**SPBC725.10 – Translocator protein homolog in Schizosaccharomyces pombe**

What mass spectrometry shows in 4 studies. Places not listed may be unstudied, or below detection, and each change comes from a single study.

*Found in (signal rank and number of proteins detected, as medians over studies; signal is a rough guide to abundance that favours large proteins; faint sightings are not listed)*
- cultured cells: rank 1800 of 3000 (2 studies, 1500 to 2200)

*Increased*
- thiamine (3 h, slp1 repression) vs no thiamine (3 h), in fission yeast p41-nmt1:slp1 cells grown in EMM: 2-fold (n=4)
- thiamine (4 h, slp1 repression) vs 0 h, in fission yeast p41-nmt1:slp1 cells grown in EMM: 1.6-fold (n=4)
- thiamine (5 h, slp1 repression) vs 0 h, in fission yeast p41-nmt1:slp1 cells grown in EMM: 1.9-fold (n=4)
- thiamine (6 h, slp1 repression) vs 0 h, in fission yeast p41-nmt1:slp1 cells grown in EMM: 2-fold (n=4)
- phosphate-free medium for 4 h vs before starvation, in Schizosaccharomyces pombe whole-cell lysates: 3.2-fold
- phosphate-free medium for 8 h vs before starvation, in Schizosaccharomyces pombe whole-cell lysates: 5.2-fold
- phosphate-free medium for 12 h vs before starvation, in Schizosaccharomyces pombe whole-cell lysates: 7.2-fold
- phosphate-free medium for 24 h vs before starvation, in Schizosaccharomyces pombe whole-cell lysates: 12-fold
- phosphate starvation for 12 h vs phosphate-replete medium, in culture medium of Schizosaccharomyces pombe cells grown in defined synthetic medium for 12 h: quantified only in phosphate-starved (n=3)